HVA22I, HVA22-like protein i in Arabidopsis thaliana

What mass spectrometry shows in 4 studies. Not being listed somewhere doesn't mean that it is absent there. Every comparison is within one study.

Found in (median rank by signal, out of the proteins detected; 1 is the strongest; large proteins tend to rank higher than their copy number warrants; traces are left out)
  embryo — #1300 of 1900 (1 study)
  seed — #5000 of 7800 (1 study)
  whole plant — #6600 of 10000 (1 study)

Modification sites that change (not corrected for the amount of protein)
  K155 ubiquitination (K-ε-GG) (Q8LE10): 10-day-old Arabidopsis thaliana seedlings; dexamethasone (10 µM, 6 h, VND7 induction) vs mock, in VND7-VP16-GR line: 8.1× higher (n=4)